## ribose-5-phosphate isomerase (P0534H07.29-2) in Oryza sativa [Q6ZEZ1]

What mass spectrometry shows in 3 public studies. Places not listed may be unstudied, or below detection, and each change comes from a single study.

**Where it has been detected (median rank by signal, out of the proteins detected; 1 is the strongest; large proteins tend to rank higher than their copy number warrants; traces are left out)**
leaf  rank 96 of 7500 (3 studies, 83 to 870)
seed  rank 1400 of 6000 (1 study)

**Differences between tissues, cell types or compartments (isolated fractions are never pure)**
Oryza sativa | seed vs leaf | 1.7-fold lower (n=3)